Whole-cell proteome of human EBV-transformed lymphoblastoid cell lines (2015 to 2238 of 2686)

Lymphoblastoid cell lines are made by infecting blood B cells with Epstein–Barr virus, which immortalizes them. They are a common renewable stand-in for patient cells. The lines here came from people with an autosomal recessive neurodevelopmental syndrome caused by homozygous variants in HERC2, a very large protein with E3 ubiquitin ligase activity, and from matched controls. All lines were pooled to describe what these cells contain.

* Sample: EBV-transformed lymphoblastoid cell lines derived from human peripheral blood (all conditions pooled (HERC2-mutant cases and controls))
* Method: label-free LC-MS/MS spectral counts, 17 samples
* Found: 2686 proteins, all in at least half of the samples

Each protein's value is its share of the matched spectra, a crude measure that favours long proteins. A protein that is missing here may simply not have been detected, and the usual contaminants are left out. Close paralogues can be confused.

| Symbol | Amount (ppm) | Detected in |
| --- | --- | --- |
| DNAJC9 | 89 | 15/17 |
| DDX3Y | 89 | 11/17 |
| MGLL | 89 | 14/17 |
| SCRN1 | 89 | 14/17 |
| CD81 | 89 | 15/17 |
| ARHGAP18 | 89 | 13/17 |
| LANCL1 | 89 | 16/17 |
| PRPF4 | 89 | 16/17 |
| MAGT1 | 89 | 13/17 |
| DYNLL2 | 86 | 15/17 |
| MAP2K4 | 86 | 17/17 |
| ITGAL | 86 | 17/17 |
| SLC25A4 | 86 | 15/17 |
| DARS2 | 86 | 16/17 |
| MCMBP | 86 | 16/17 |
| NAPG | 86 | 16/17 |
| ACO1 | 86 | 17/17 |
| PKN1 | 86 | 17/17 |
| MAP1S | 86 | 16/17 |
| CHCHD4 | 85 | 16/17 |
| UQCRQ | 85 | 15/17 |
| PRP4K | 85 | 16/17 |
| CD99 | 85 | 16/17 |
| UPF2 | 85 | 16/17 |
| KCMF1 | 85 | 14/17 |
| RNMT | 85 | 17/17 |
| WAS | 85 | 16/17 |
| DNAJC2 | 85 | 16/17 |
| RPE | 85 | 16/17 |
| RSRC2 | 85 | 15/17 |
| RPF2 | 85 | 16/17 |
| BCKDHB | 85 | 12/17 |
| DHX29 | 85 | 16/17 |
| MRPS18B | 85 | 16/17 |
| POLR1C | 85 | 17/17 |
| CMTR1 | 85 | 15/17 |
| RBBP6 | 85 | 16/17 |
| ATG4B | 85 | 15/17 |
| PELP1 | 85 | 13/17 |
| DDX23 | 85 | 15/17 |
| EEFSEC | 85 | 14/17 |
| PRPF3 | 85 | 17/17 |
| MRPL10 | 85 | 17/17 |
| CLPX | 85 | 16/17 |
| NDUFS7 | 85 | 15/17 |
| FXN | 85 | 15/17 |
| FOXRED1 | 85 | 14/17 |
| BCCIP | 85 | 17/17 |
| GMPPB | 85 | 16/17 |
| TMX4 | 85 | 15/17 |
| LAT2 | 85 | 16/17 |
| MRPS2 | 85 | 16/17 |
| MTFP1 | 85 | 17/17 |
| MRPS18A | 85 | 14/17 |
| FDFT1 | 85 | 13/17 |
| KYAT3 | 85 | 16/17 |
| IFIH1 | 85 | 14/17 |
| NFYB | 85 | 16/17 |
| CTNNA1 | 85 | 16/17 |
| ARMC6 | 85 | 14/17 |
| MRPL43 | 85 | 17/17 |
| APOE | 84 | 16/17 |
| TUBG1 | 84 | 13/17 |
| RRAS2 | 84 | 17/17 |
| TOM1 | 84 | 15/17 |
| NEDD8 | 84 | 16/17 |
| PPIF | 84 | 15/17 |
| SMN1 | 84 | 15/17 |
| ABCB7 | 84 | 16/17 |
| GTF2B | 84 | 14/17 |
| PSMD9 | 84 | 14/17 |
| HLA-DQA1 | 84 | 12/17 |
| FRG1 | 84 | 14/17 |
| MAVS | 84 | 13/17 |
| PIN4 | 84 | 14/17 |
| SH3GLB1 | 81 | 17/17 |
| RAP1B | 81 | 17/17 |
| AK6 | 81 | 17/17 |
| HLA-F | 80 | 16/17 |
| BYSL | 80 | 15/17 |
| VAMP7 | 80 | 16/17 |
| UBXN4 | 80 | 16/17 |
| CIAO2B | 80 | 16/17 |
| PREB | 80 | 16/17 |
| RPS6KA3 | 80 | 13/17 |
| RPS27L | 80 | 17/17 |
| EIF2B1 | 80 | 15/17 |
| ENSA | 80 | 17/17 |
| EXOSC9 | 80 | 13/17 |
| RAD23A | 80 | 17/17 |
| SLC16A1 | 80 | 17/17 |
| GALE | 80 | 13/17 |
| WDHD1 | 80 | 13/17 |
| OAS1 | 80 | 12/17 |
| STAU2 | 80 | 17/17 |
| NT5C | 80 | 15/17 |
| GMIP | 80 | 14/17 |
| MAP2 | 80 | 15/17 |
| ACOT13 | 80 | 17/17 |
| CPT1A | 80 | 15/17 |
| CCDC86 | 80 | 16/17 |
| NRBP1 | 80 | 15/17 |
| RTCA | 80 | 16/17 |
| RBM12 | 80 | 17/17 |
| GNPNAT1 | 80 | 14/17 |
| EIF2B2 | 80 | 17/17 |
| PUS1 | 80 | 15/17 |
| DCTN4 | 80 | 13/17 |
| TP53BP1 | 80 | 15/17 |
| UBE2V1 | 80 | 10/17 |
| EED | 80 | 15/17 |
| PLEKHO2 | 80 | 17/17 |
| SLK | 80 | 15/17 |
| RETREG3 | 80 | 15/17 |
| CDC73 | 80 | 13/17 |
| ZC3HC1 | 80 | 14/17 |
| CETN2 | 80 | 15/17 |
| INTS3 | 80 | 15/17 |
| PPCS | 79 | 14/17 |
| ILVBL | 79 | 13/17 |
| ANXA1 | 79 | 10/17 |
| PPP1R14B | 79 | 14/17 |
| PEX14 | 79 | 15/17 |
| MIX23 | 79 | 15/17 |
| IVD | 79 | 15/17 |
| NDC1 | 79 | 17/17 |
| OVCA2 | 79 | 14/17 |
| DIABLO | 79 | 14/17 |
| FLOT1 | 79 | 13/17 |
| EDF1 | 79 | 17/17 |
| TCEAL3 | 79 | 14/17 |
| EXOSC2 | 79 | 13/17 |
| KRI1 | 79 | 15/17 |
| DDT | 79 | 13/17 |
| SIN3A | 79 | 12/17 |
| IGHD | 79 | 12/17 |
| RBM3 | 78 | 9/17 |
| APOBEC3G | 76 | 15/17 |
| PAPSS1 | 76 | 15/17 |
| NFS1 | 76 | 12/17 |
| ERGIC3 | 76 | 17/17 |
| UTP20 | 76 | 13/17 |
| PRKAR1A | 75 | 16/17 |
| ESF1 | 75 | 17/17 |
| PSMD10 | 75 | 17/17 |
| WIPF1 | 75 | 14/17 |
| TSTD1 | 75 | 15/17 |
| GALK1 | 75 | 14/17 |
| TRAPPC3 | 75 | 16/17 |
| UNC13D | 75 | 13/17 |
| NOSIP | 75 | 13/17 |
| RNF20 | 75 | 13/17 |
| ARFGAP3 | 75 | 14/17 |
| DDI2 | 75 | 14/17 |
| NELFB | 75 | 16/17 |
| PRKAR2A | 75 | 16/17 |
| TMED5 | 75 | 17/17 |
| EIPR1 | 75 | 14/17 |
| ARL6IP4 | 75 | 15/17 |
| BMS1 | 75 | 16/17 |
| WDFY1 | 75 | 12/17 |
| TMSB4X | 75 | 16/17 |
| ATG3 | 75 | 14/17 |
| FLAD1 | 75 | 16/17 |
| WDR11 | 75 | 15/17 |
| PPT1 | 75 | 13/17 |
| GPKOW | 75 | 13/17 |
| LACTB2 | 75 | 14/17 |
| SNAP29 | 75 | 12/17 |
| VPS37B | 75 | 14/17 |
| VPS25 | 75 | 16/17 |
| NUDCD2 | 75 | 15/17 |
| NFU1 | 75 | 16/17 |
| MRPL38 | 75 | 15/17 |
| FCF1 | 74 | 16/17 |
| DHX30 | 74 | 13/17 |
| TOMM7 | 74 | 16/17 |
| ALCAM | 74 | 16/17 |
| PITHD1 | 74 | 14/17 |
| PFDN1 | 74 | 16/17 |
| MOV10 | 74 | 11/17 |
| LSM1 | 74 | 13/17 |
| PPAT | 74 | 16/17 |
| LGMN | 74 | 15/17 |
| RBM15 | 74 | 15/17 |
| LARP7 | 74 | 15/17 |
| RAB18 | 74 | 14/17 |
| ILKAP | 71 | 17/17 |
| GGCT | 71 | 16/17 |
| ZC3H18 | 71 | 15/17 |
| MRPS5 | 70 | 17/17 |
| EXOSC6 | 70 | 17/17 |
| COASY | 70 | 15/17 |
| TRNT1 | 70 | 17/17 |
| CGGBP1 | 70 | 13/17 |
| GSTZ1 | 70 | 16/17 |
| MRPL9 | 70 | 13/17 |
| DIMT1 | 70 | 16/17 |
| CEPT1 | 70 | 15/17 |
| ELP3 | 70 | 15/17 |
| MRPL28 | 70 | 17/17 |
| RPIA | 70 | 16/17 |
| POLR2C | 70 | 17/17 |
| UNC45A | 70 | 13/17 |
| DYNLRB1 | 70 | 16/17 |
| DHX37 | 70 | 13/17 |
| DERL1 | 70 | 15/17 |
| NDUFB6 | 70 | 15/17 |
| SCAMP2 | 70 | 17/17 |
| CXorf38 | 70 | 15/17 |
| TM9SF3 | 70 | 13/17 |
| PPWD1 | 70 | 12/17 |
| MLH1 | 70 | 15/17 |
| ELP2 | 70 | 15/17 |
| FANCI | 70 | 17/17 |
| SELENOT | 70 | 15/17 |
| C11orf54 | 70 | 16/17 |
| ENDOD1 | 70 | 14/17 |
| STX18 | 70 | 11/17 |
| KIF11 | 70 | 11/17 |
| LAMTOR5 | 70 | 15/17 |
| MAK16 | 69 | 15/17 |
| SEC61B | 69 | 14/17 |
| UBQLN1 | 69 | 12/17 |